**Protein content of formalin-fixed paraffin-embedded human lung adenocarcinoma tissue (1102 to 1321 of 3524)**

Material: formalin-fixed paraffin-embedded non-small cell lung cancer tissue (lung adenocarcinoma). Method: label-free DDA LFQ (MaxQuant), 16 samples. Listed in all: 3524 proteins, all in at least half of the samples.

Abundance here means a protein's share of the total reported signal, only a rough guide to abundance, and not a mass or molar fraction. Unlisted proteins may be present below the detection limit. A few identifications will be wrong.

| rank | gene name | name | share (ppm) | detected in |
| --- | --- | --- | --- | --- |
| 1102 | PAK2 | Serine/threonine-protein kinase PAK 2 | 98 | 16/16 |
| 1103 | PLOD2 | Procollagen-lysine,2-oxoglutarate 5-dioxygenase 2 | 98 | 13/16 |
| 1104 | TRA2B | Transformer-2 protein homolog beta | 98 | 16/16 |
| 1105 | CSTA | Cystatin-A | 98 | 16/16 |
| 1106 | RBM39 | RNA-binding protein 39 | 98 | 16/16 |
| 1107 | PTPRC | Receptor-type tyrosine-protein phosphatase C | 98 | 16/16 |
| 1108 | HARS1 | Histidine--tRNA ligase, cytoplasmic | 98 | 16/16 |
| 1109 | HGS | Hepatocyte growth factor-regulated tyrosine kinase substrate | 97 | 16/16 |
| 1110 | FKBP1A | Peptidyl-prolyl cis-trans isomerase FKBP1A | 97 | 16/16 |
| 1111 | SFXN3 | Sideroflexin-3 | 97 | 16/16 |
| 1112 | BPNT1 | 3'(2'),5'-bisphosphate nucleotidase 1 | 97 | 16/16 |
| 1113 | HSD17B12 | Very-long-chain 3-oxoacyl-CoA reductase | 97 | 16/16 |
| 1114 | GFUS | GDP-L-fucose synthase | 97 | 16/16 |
| 1115 | IGKV3-15/IGKV3-7/IGKV3D-7 | Immunoglobulin kappa variable 3-15 | 96 | 10/16 |
| 1116 | FLII | Protein flightless-1 homolog | 96 | 16/16 |
| 1117 | LRPAP1 | Alpha-2-macroglobulin receptor-associated protein | 96 | 16/16 |
| 1118 | NSUN2 | RNA cytosine C(5)-methyltransferase NSUN2 | 96 | 16/16 |
| 1119 | CLIC6 | Chloride intracellular channel protein 6 | 96 | 14/16 |
| 1120 | OAT | Ornithine aminotransferase, mitochondrial | 96 | 16/16 |
| 1121 | RO60 | RNA-binding protein RO60 | 95 | 16/16 |
| 1122 | ATP5MF-PTCD1 | Pentatricopeptide repeat-containing protein 1, mitochondrial | 95 | 16/16 |
| 1123 | ITGAV | Integrin alpha-V | 95 | 16/16 |
| 1124 | MX1 | Interferon-induced GTP-binding protein Mx1 | 95 | 16/16 |
| 1125 | LUC7L2 | Putative RNA-binding protein Luc7-like 2 | 95 | 16/16 |
| 1126 | RAB11FIP1 | Rab11 family-interacting protein 1 | 95 | 15/16 |
| 1127 | VDAC3 | Non-selective voltage-gated ion channel VDAC3 | 95 | 16/16 |
| 1128 | NIPSNAP1 | Protein NipSnap homolog 1 | 94 | 16/16 |
| 1129 | SNX1 | Sorting nexin-1 | 94 | 16/16 |
| 1130 | VPS26A | Vacuolar protein sorting-associated protein 26A | 94 | 16/16 |
| 1131 | PHPT1 | 14 kDa phosphohistidine phosphatase | 94 | 16/16 |
| 1132 | UCHL1 | Ubiquitin carboxyl-terminal hydrolase isozyme L1 | 94 | 14/16 |
| 1133 | SCFD1 | Sec1 family domain-containing protein 1 | 94 | 16/16 |
| 1134 | SPR | Sepiapterin reductase | 94 | 16/16 |
| 1135 | TECR | Very-long-chain enoyl-CoA reductase | 94 | 16/16 |
| 1136 | SEC61A1 | Protein transport protein Sec61 subunit alpha isoform 1 | 94 | 16/16 |
| 1137 | ASMTL | Probable bifunctional dTTP/UTP pyrophosphatase/methyltransferase protein | 94 | 15/16 |
| 1138 | PARVA | Alpha-parvin | 94 | 16/16 |
| 1139 | SNX3 | Sorting nexin-3 | 94 | 16/16 |
| 1140 | UTRN | Utrophin | 93 | 16/16 |
| 1141 | PSMB10 | Proteasome subunit beta type-10 | 93 | 16/16 |
| 1142 | PSMD7 | 26S proteasome non-ATPase regulatory subunit 7 | 93 | 16/16 |
| 1143 | SMC1A | Structural maintenance of chromosomes protein 1A | 93 | 16/16 |
| 1144 | PSMD6 | 26S proteasome non-ATPase regulatory subunit 6 | 93 | 16/16 |
| 1145 | PRTN3 | Proteinase 3 | 92 | 16/16 |
| 1146 | SARNP | SAP domain-containing ribonucleoprotein | 92 | 16/16 |
| 1147 | EIF3D | Eukaryotic translation initiation factor 3 subunit D | 92 | 16/16 |
| 1148 | SP100 | Nuclear autoantigen Sp-100 | 92 | 16/16 |
| 1149 | CHD4 | Chromodomain-helicase-DNA-binding protein 4 | 92 | 16/16 |
| 1150 | SLC3A2 | Amino acid transporter heavy chain SLC3A2 | 92 | 16/16 |
| 1151 | HSPB6 | Heat shock protein beta-6 | 92 | 16/16 |
| 1152 | BCAT2 | Branched-chain-amino-acid aminotransferase, mitochondrial | 92 | 16/16 |
| 1153 | PRKAR1A | cAMP-dependent protein kinase type I-alpha regulatory subunit | 92 | 16/16 |
| 1154 | HLA-DPB1 | HLA class II histocompatibility antigen, DP beta 1 chain | 92 | 14/16 |
| 1155 | RPA1 | Replication protein A 70 kDa DNA-binding subunit | 92 | 16/16 |
| 1156 | TJP1 | Tight junction protein 1 | 92 | 16/16 |
| 1157 | TXNL1 | Thioredoxin-like protein 1 | 92 | 16/16 |
| 1158 | GSPT1 | Eukaryotic peptide chain release factor GTP-binding subunit ERF3A | 91 | 16/16 |
| 1159 | PPP1R9B | Neurabin-2 | 91 | 15/16 |
| 1160 | CD59 | CD59 glycoprotein | 91 | 16/16 |
| 1161 | ISG15 | Ubiquitin-like protein ISG15 | 91 | 16/16 |
| 1162 | SEC13 | Protein SEC13 homolog | 91 | 16/16 |
| 1163 | PYCARD | Apoptosis-associated speck-like protein containing a CARD | 91 | 16/16 |
| 1164 | P4HA1 | Prolyl 4-hydroxylase subunit alpha-1 | 91 | 16/16 |
| 1165 | DPP7 | Dipeptidyl peptidase 2 | 91 | 16/16 |
| 1166 | NAP1L1 | Nucleosome assembly protein 1-like 1 | 91 | 16/16 |
| 1167 | PDCD6 | Programmed cell death protein 6 | 90 | 16/16 |
| 1168 | ERGIC1 | Endoplasmic reticulum-Golgi intermediate compartment protein 1 | 90 | 16/16 |
| 1169 | ALAD | Delta-aminolevulinic acid dehydratase | 90 | 16/16 |
| 1170 | PPP2CB | Serine/threonine-protein phosphatase 2A catalytic subunit beta isoform | 90 | 16/16 |
| 1171 | STRAP | Serine-threonine kinase receptor-associated protein | 90 | 16/16 |
| 1172 | H1-3 | Histone H1.3 | 90 | 13/16 |
| 1173 | RPS6KA3 | Ribosomal protein S6 kinase alpha-3 | 90 | 16/16 |
| 1174 | TFRC | Transferrin receptor protein 1 | 90 | 16/16 |
| 1175 | PRPS1 | Ribose-phosphate pyrophosphokinase 1 | 90 | 16/16 |
| 1176 | DYNC1I2 | Cytoplasmic dynein 1 intermediate chain 2 | 90 | 16/16 |
| 1177 | PAFAH1B2 | Platelet-activating factor acetylhydrolase IB subunit alpha2 | 90 | 16/16 |
| 1178 | GMFG | Glia maturation factor gamma | 90 | 16/16 |
| 1179 | COX6B1 | Cytochrome c oxidase subunit 6B1 | 89 | 15/16 |
| 1180 | NHERF1 | Na(+)/H(+) exchange regulatory cofactor NHE-RF1 | 89 | 16/16 |
| 1181 | DNAJA2 | DnaJ homolog subfamily A member 2 | 89 | 16/16 |
| 1182 | TBCB | Tubulin-folding cofactor B | 89 | 16/16 |
| 1183 | IGLL5/IGLC1 | Immunoglobulin lambda-like polypeptide 5 | 89 | 16/16 |
| 1184 | CORO7 | Coronin-7 | 89 | 16/16 |
| 1185 | ADH1C | Alcohol dehydrogenase 1C | 89 | 15/16 |
| 1186 | SUSD2 | Sushi domain-containing protein 2 | 89 | 16/16 |
| 1187 | CYC1 | Cytochrome c1, heme protein, mitochondrial | 88 | 16/16 |
| 1188 | VAMP8 | Vesicle-associated membrane protein 8 | 88 | 16/16 |
| 1189 | C1QB | Complement C1q subcomponent subunit B | 88 | 16/16 |
| 1190 | HNRNPH2 | Heterogeneous nuclear ribonucleoprotein H2 | 88 | 16/16 |
| 1191 | DNAJC3 | DnaJ homolog subfamily C member 3 | 88 | 16/16 |
| 1192 | TRIM25 | E3 ubiquitin/ISG15 ligase TRIM25 | 88 | 16/16 |
| 1193 | TPP2 | Tripeptidyl-peptidase 2 | 88 | 16/16 |
| 1194 | GSTA1 | Glutathione S-transferase A1 | 88 | 16/16 |
| 1195 | SRRM2 | Serine/arginine repetitive matrix protein 2 | 88 | 16/16 |
| 1196 | ETF1 | Eukaryotic peptide chain release factor subunit 1 | 88 | 16/16 |
| 1197 | NUCKS1 | Nuclear ubiquitous casein and cyclin-dependent kinase substrate 1 | 87 | 16/16 |
| 1198 | ARGLU1 | Arginine and glutamate-rich protein 1 | 87 | 15/16 |
| 1199 | INPP1 | Inositol polyphosphate 1-phosphatase | 87 | 10/16 |
| 1200 | NAPRT | Nicotinate phosphoribosyltransferase | 87 | 16/16 |
| 1201 | SKP1 | S-phase kinase-associated protein 1 | 87 | 16/16 |
| 1202 | TWF1 | Twinfilin-1 | 87 | 16/16 |
| 1203 | ATP2B4 | Plasma membrane calcium-transporting ATPase 4 | 87 | 16/16 |
| 1204 | CTSS | Cathepsin S | 87 | 16/16 |
| 1205 | LRG1 | Leucine-rich alpha-2-glycoprotein | 87 | 16/16 |
| 1206 | DERL1 | Derlin-1 | 87 | 13/16 |
| 1207 | PCBD1 | Pterin-4-alpha-carbinolamine dehydratase | 87 | 16/16 |
| 1208 | S100A16 | Protein S100-A16 | 87 | 16/16 |
| 1209 | CAPRIN1 | Caprin-1 | 87 | 16/16 |
| 1210 | CPT2 | Carnitine O-palmitoyltransferase 2, mitochondrial | 86 | 16/16 |
| 1211 | AGR3 | Anterior gradient protein 3 | 86 | 15/16 |
| 1212 | PCK2 | Phosphoenolpyruvate carboxykinase [GTP], mitochondrial | 86 | 16/16 |
| 1213 | TNKS1BP1 | 182 kDa tankyrase-1-binding protein | 86 | 16/16 |
| 1214 | LARS1 | Leucine--tRNA ligase, cytoplasmic | 86 | 16/16 |
| 1215 | PPT1 | Palmitoyl-protein thioesterase 1 | 85 | 16/16 |
| 1216 | APOL2 | Apolipoprotein L2 | 85 | 16/16 |
| 1217 | HM13 | Signal peptide peptidase | 85 | 16/16 |
| 1218 | ABCE1 | ATP-binding cassette sub-family E member 1 | 85 | 16/16 |
| 1219 | RAC1/RAC3 | Ras-related C3 botulinum toxin substrate 1 | 85 | 16/16 |
| 1220 | IDH3B | Isocitrate dehydrogenase [NAD] subunit beta, mitochondrial | 85 | 16/16 |
| 1221 | ALOX5AP | Arachidonate 5-lipoxygenase-activating protein | 85 | 16/16 |
| 1222 | HMGB3 | High mobility group protein B3 | 85 | 15/16 |
| 1223 | BUB3 | Mitotic checkpoint protein BUB3 | 85 | 16/16 |
| 1224 | LXN | Latexin | 85 | 16/16 |
| 1225 | BPIFB1 | BPI fold-containing family B member 1 | 85 | 16/16 |
| 1226 | EWSR1 | RNA-binding protein EWS | 84 | 16/16 |
| 1227 | SWAP70 | Switch-associated protein 70 | 84 | 16/16 |
| 1228 | PPP3CA | Protein phosphatase 3 catalytic subunit alpha | 84 | 16/16 |
| 1229 | SRP9 | Signal recognition particle 9 kDa protein | 84 | 16/16 |
| 1230 | ADD1 | Alpha-adducin | 84 | 16/16 |
| 1231 | PTGR1 | Prostaglandin reductase 1 | 84 | 16/16 |
| 1232 | SMARCA5 | SWI/SNF-related matrix-associated actin-dependent regulator of chromatin subfamily A member 5 | 84 | 16/16 |
| 1233 | CACYBP | Calcyclin-binding protein | 84 | 16/16 |
| 1234 | EEA1 | Early endosome antigen 1 | 83 | 16/16 |
| 1235 | RPL37A | Large ribosomal subunit protein eL43 | 83 | 16/16 |
| 1236 | LAMB1 | Laminin subunit beta-1 | 83 | 16/16 |
| 1237 | LRRC47 | Leucine-rich repeat-containing protein 47 | 83 | 16/16 |
| 1238 | PSMB6 | Proteasome subunit beta type-6 | 83 | 16/16 |
| 1239 | SLC25A1 | Tricarboxylate transport protein, mitochondrial | 83 | 16/16 |
| 1240 | GMPPB | Mannose-1-phosphate guanylyltransferase catalytic subunit beta | 83 | 16/16 |
| 1241 | SERPIND1 | Heparin cofactor 2 | 83 | 16/16 |
| 1242 | IVD | Isovaleryl-CoA dehydrogenase, mitochondrial | 82 | 16/16 |
| 1243 | SLC2A1 | Solute carrier family 2, facilitated glucose transporter member 1 | 82 | 16/16 |
| 1244 | QDPR | Dihydropteridine reductase | 82 | 16/16 |
| 1245 | NAXE | NAD(P)H-hydrate epimerase | 82 | 16/16 |
| 1246 | AIMP1 | Aminoacyl tRNA synthase complex-interacting multifunctional protein 1 | 82 | 16/16 |
| 1247 | THRAP3 | Thyroid hormone receptor-associated protein 3 | 82 | 16/16 |
| 1248 | TAP1 | Antigen peptide transporter 1 | 82 | 16/16 |
| 1249 | ATAD3A | ATPase family AAA domain-containing protein 3A | 82 | 16/16 |
| 1250 | COX6C | Cytochrome c oxidase subunit 6C | 82 | 14/16 |
| 1251 | CHCHD3 | MICOS complex subunit MIC19 | 82 | 16/16 |
| 1252 | CROCC | Rootletin | 82 | 13/16 |
| 1253 | GALE | UDP-glucose 4-epimerase | 81 | 16/16 |
| 1254 | MPST | 3-mercaptopyruvate sulfurtransferase | 81 | 16/16 |
| 1255 | GALK1 | Galactokinase | 81 | 16/16 |
| 1256 | TKFC | Triokinase/FMN cyclase | 81 | 16/16 |
| 1257 | PSPC1 | Paraspeckle component 1 | 81 | 16/16 |
| 1258 | GOLM1 | Golgi membrane protein 1 | 81 | 16/16 |
| 1259 | UBA6 | Ubiquitin-like modifier-activating enzyme 6 | 81 | 16/16 |
| 1260 | VPS13C | Intermembrane lipid transfer protein VPS13C | 80 | 16/16 |
| 1261 | DAD1 | Dolichyl-diphosphooligosaccharide--protein glycosyltransferase subunit DAD1 | 80 | 16/16 |
| 1262 | RBP4 | Retinol-binding protein 4 | 80 | 15/16 |
| 1263 | SH3GLB1 | Endophilin-B1 | 80 | 16/16 |
| 1264 | PPP1R12A | Protein phosphatase 1 regulatory subunit 12A | 80 | 16/16 |
| 1265 | GORASP2 | Golgi reassembly-stacking protein 2 | 80 | 16/16 |
| 1266 | PLD3 | 5'-3' exonuclease PLD3 | 80 | 16/16 |
| 1267 | CYBB | NADPH oxidase 2 | 80 | 16/16 |
| 1268 | IPO9 | Importin-9 | 80 | 16/16 |
| 1269 | PSMB5 | Proteasome subunit beta type-5 | 80 | 16/16 |
| 1270 | HMGN1 | Non-histone chromosomal protein HMG-14 | 80 | 15/16 |
| 1271 | CSNK2A1/CSNK2A3 | Casein kinase II subunit alpha | 80 | 16/16 |
| 1272 | SF3A3 | Splicing factor 3A subunit 3 | 79 | 16/16 |
| 1273 | SRP68 | Signal recognition particle subunit SRP68 | 79 | 16/16 |
| 1274 | HCFC1 | Host cell factor 1 | 79 | 16/16 |
| 1275 | PSMD14 | 26S proteasome non-ATPase regulatory subunit 14 | 79 | 16/16 |
| 1276 | ASL | Argininosuccinate lyase | 79 | 16/16 |
| 1277 | DBN1 | Drebrin | 79 | 16/16 |
| 1278 | PGRMC2 | Membrane-associated progesterone receptor component 2 | 79 | 16/16 |
| 1279 | TSPO | Translocator protein | 78 | 15/16 |
| 1280 | SF1 | Splicing factor 1 | 78 | 16/16 |
| 1281 | ACP1 | Low molecular weight phosphotyrosine protein phosphatase | 78 | 16/16 |
| 1282 | CIRBP | Cold-inducible RNA-binding protein | 78 | 16/16 |
| 1283 | IGLV1-51 | Immunoglobulin lambda variable 1-51 | 78 | 9/16 |
| 1284 | HDAC2 | Histone deacetylase 2 | 78 | 16/16 |
| 1285 | GMPS | GMP synthase [glutamine-hydrolyzing] | 78 | 16/16 |
| 1286 | RRAS | Ras-related protein R-Ras | 78 | 16/16 |
| 1287 | SUPT16H | FACT complex subunit SPT16 | 78 | 16/16 |
| 1288 | FARSA | Phenylalanine--tRNA ligase alpha subunit | 78 | 16/16 |
| 1289 | ITGA1 | Integrin alpha-1 | 78 | 16/16 |
| 1290 | HECTD3 | E3 ubiquitin-protein ligase HECTD3 | 78 | 14/16 |
| 1291 | EIF5B | Eukaryotic translation initiation factor 5B | 78 | 16/16 |
| 1292 | SNX6 | Sorting nexin-6 | 78 | 16/16 |
| 1293 | VPS29 | Vacuolar protein sorting-associated protein 29 | 78 | 16/16 |
| 1294 | HPRT1 | Hypoxanthine-guanine phosphoribosyltransferase | 77 | 16/16 |
| 1295 | HLA-DQB1 | HLA class II histocompatibility antigen, DQ beta 1 chain | 77 | 16/16 |
| 1296 | MCCC2 | Methylcrotonoyl-CoA carboxylase beta chain, mitochondrial | 77 | 16/16 |
| 1297 | CYB5B | Cytochrome b5 type B | 77 | 16/16 |
| 1298 | TAP2 | Antigen peptide transporter 2 | 77 | 16/16 |
| 1299 | NASP | Nuclear autoantigenic sperm protein | 77 | 16/16 |
| 1300 | U2AF1 | Splicing factor U2AF 35 kDa subunit | 77 | 16/16 |
| 1301 | CTBP1 | C-terminal-binding protein 1 | 77 | 16/16 |
| 1302 | UBA2 | SUMO-activating enzyme subunit 2 | 77 | 16/16 |
| 1303 | CLTB | Clathrin light chain B | 76 | 16/16 |
| 1304 | ALDH3A1 | Aldehyde dehydrogenase, dimeric NADP-preferring | 76 | 16/16 |
| 1305 | HEBP1 | Heme-binding protein 1 | 76 | 16/16 |
| 1306 | NUCB2 | Nucleobindin-2 | 76 | 16/16 |
| 1307 | RBM8A | RNA-binding protein 8A | 76 | 16/16 |
| 1308 | LETM1 | Mitochondrial proton/calcium exchanger protein | 76 | 16/16 |
| 1309 | LIMA1 | LIM domain and actin-binding protein 1 | 76 | 15/16 |
| 1310 | AEBP1 | Adipocyte enhancer-binding protein 1 | 76 | 16/16 |
| 1311 | H6PD | GDH/6PGL endoplasmic bifunctional protein | 76 | 16/16 |
| 1312 | CPSF6 | Cleavage and polyadenylation specificity factor subunit 6 | 76 | 16/16 |
| 1313 | PEA15 | Astrocytic phosphoprotein PEA-15 | 76 | 16/16 |
| 1314 | VAMP3 | Vesicle-associated membrane protein 3 | 76 | 16/16 |
| 1315 | EIF5 | Eukaryotic translation initiation factor 5 | 76 | 16/16 |
| 1316 | ATP1B1 | Sodium/potassium-transporting ATPase subunit beta-1 | 76 | 16/16 |
| 1317 | DSG2 | Desmoglein-2 | 76 | 16/16 |
| 1318 | HK3 | Hexokinase-3 | 75 | 16/16 |
| 1319 | API5 | Apoptosis inhibitor 5 | 75 | 16/16 |
| 1320 | EIF2A | Eukaryotic translation initiation factor 2A | 75 | 16/16 |
| 1321 | MYO1F | Unconventional myosin-If | 75 | 16/16 |